## ABITRAM (Protein Abitram) in Homo sapiens

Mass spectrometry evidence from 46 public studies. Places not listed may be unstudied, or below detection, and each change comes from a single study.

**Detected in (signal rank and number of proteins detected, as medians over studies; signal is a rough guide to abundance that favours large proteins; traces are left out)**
  trophectoderm-like cells [rank 4000 of 8600 (1 study)]
  HEK293T cells [rank 4100 of 8000 (4 studies, 2500 to 5000)]
  mobilized peripheral blood CD34+ cells [rank 4200 of 8300 (1 study)]
  HepG2 cells [rank 4200 of 8200 (7 studies, 3500 to 5500)]
  VL-17A cells [rank 3700 of 6100 (1 study)]
  leukemic stem/progenitor cells [rank 4200 of 7800 (1 study)]
  SH-SY5Y cells [rank 4500 of 8400 (1 study)]
  THP-1 macrophages [rank 4300 of 7100 (1 study)]
  NCI-H2030 cells [rank 4100 of 6200 (1 study)]
  HT-1080 cells [rank 4800 of 8200 (1 study)]
  MV4-11 cells [rank 4700 of 7400 (1 study)]
  THP-1 macrophages (Homo sapiens with Vaccinia virus) [rank 4700 of 7200 (1 study)]
  Huh7 cells [rank 5400 of 9500 (2 studies, 5400 to 5500)]
  K562 cells [rank 5100 of 7700 (3 studies, 4800 to 5300)]
  SK-MEL-28 cells [rank 6100 of 11000 (1 study)]
  OPM-2 cells [rank 5300 of 8100 (1 study)]
  MCF-7 cells [rank 5200 of 7400 (1 study)]
  OCI-Ly1 cells [rank 5300 of 7900 (1 study)]
  1321N1 cells [rank 6300 of 11000 (1 study)]
  induced pluripotent stem cells [rank 5400 of 7900 (1 study)]
  mammary xenograft tumor (Homo sapiens with Mus musculus) [rank 5500 of 8300 (1 study)]
  HEK293 cells [rank 5800 of 9000 (3 studies, 4700 to 7100)]
  iPSC-derived macrophages [rank 6000 of 9100 (1 study)]
  lymphoma cell lines [rank 6300 of 9100 (1 study)]
  LS180 cells [rank 7000 of 11000 (1 study)]
  MDA-MB-468 cells [rank 7100 of 11000 (1 study)]

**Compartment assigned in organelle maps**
  cytosol (UniProt gives nucleus and cell projection) [U2OS cells, HEK293 cells]

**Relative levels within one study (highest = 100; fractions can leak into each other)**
  haematopoietic and lymphoid cancer cell lines 100, pleura cancer cell lines 78, liver cancer cell lines 69, autonomic ganglia cancer cell lines 64, down to kidney cancer cell lines 42
  HCC1569 cells 100, SK-BR-3 cells 88, HCC1954 cells 80, HCC70 cells 75, down to BT-549 cells 48
  HCC2157 cells 100, MDA-MB-468 cells 93, HCC1599 cells 83, HCC1937 cells 69, down to MDA-MB-231 cells 47

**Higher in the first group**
  EBV infection (4 days) vs uninfected — primary B cells isolated from human peripheral blood and cultured — 1.6× (n=3)
  EBV infection (7 days) vs uninfected — primary B cells isolated from human peripheral blood and cultured — 1.9× (n=3)
  EBV infection (14 days) vs uninfected — primary B cells isolated from human peripheral blood and cultured — 1.8× (n=3)
  EBV infection (28 days) vs uninfected — primary B cells isolated from human peripheral blood and cultured — 1.9× (n=3)
  day 4 vs day 0 of neuronal differentiation — H9 human embryonic stem cells differentiating into induced neurons by NGN2 induction — 1.6× (n=2)
  day 6 vs day 0 of neuronal differentiation — H9 human embryonic stem cells differentiating into induced neurons by NGN2 induction — 1.6× (n=2)
  day 8 vs day 0 of neuronal differentiation — H9 human embryonic stem cells differentiating into induced neurons by NGN2 induction — 1.4× (n=2)
  day 4 of differentiation vs day 0 iPSCs — human Ff-I01 iPSCs differentiated into hepatocyte-like cells in 2D culture — 1.5× (n=2)
  day 7 of differentiation vs day 0 iPSCs — human Ff-I01 iPSCs differentiated into hepatocyte-like cells in 2D culture — 1.8× (n=3)
  day 9 of differentiation vs day 0 iPSCs — human Ff-I01 iPSCs differentiated into hepatocyte-like cells in 2D culture — 1.6× (n=3)
  day 11 of differentiation vs day 0 iPSCs — human Ff-I01 iPSCs differentiated into hepatocyte-like cells in 2D culture — 1.5× (n=3)
  day 13 of differentiation vs day 0 iPSCs — human Ff-I01 iPSCs differentiated into hepatocyte-like cells in 2D culture — 1.4× (n=3)
  cisplatin-resistant vs cisplatin-sensitive — human MDA-MB-231 triple-negative breast cancer cells — 1.7× (n=3)
  rosiglitazone vs DMSO (4 days) — in vitro differentiated human SGBS adipocytes — 2.2× (n=4)
  chronic vs acute stimulation at day 8 — in vitro stimulated primary human T cells — 5.9× (n=3)

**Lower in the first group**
  polychromatophilic stage vs late basophilic stage — FACS-sorted erythroid cells from in vitro differentiation of human CD34+ hematopoietic stem and progenitor cells — 1.7× (n=4)
  CB093 (24 h) vs DMSO — human HCT-116 colon cancer cells — 2.3× (n=4)
  JNJ-64619178 plus indisulam (96 h) vs DMSO — human PSN1 pancreatic cancer cells — 1.7× (n=8)
  day 18 vs day 0 of neuronal induction, 2D culture — human ReNcell neural stem cells differentiated into neurons — 1.4× (n=2)
  day 8 vs day 0 of neuronal induction, 3D culture — human ReNcell neural stem cells differentiated into neurons — 1.4× (n=2)
  day 18 vs day 0 of neuronal induction, 3D culture — human ReNcell neural stem cells differentiated into neurons — 1.4× (n=2)
  differentiation for 10 days vs undifferentiated, wild type — human SH-SY5Y neuroblastoma cells — 1.8× (n=3)
  temozolomide for 6 days vs untreated — human U251 glioblastoma cells under continuous temozolomide treatment — 2.5× (n=5)
  temozolomide for 10 days vs untreated — human U251 glioblastoma cells under continuous temozolomide treatment — 2.1× (n=5)

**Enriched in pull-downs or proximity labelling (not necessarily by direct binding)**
  AMANZI G RNA pull-down vs sense control RNA pull-down — RNA pull-downs from nuclear extract of human cultured cells — quantified only in AMANZI G (n=3)

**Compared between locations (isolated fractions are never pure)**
  HepG2 cells vs PH5CH hepatocytes — Homo sapiens — 7.2× higher (n=3)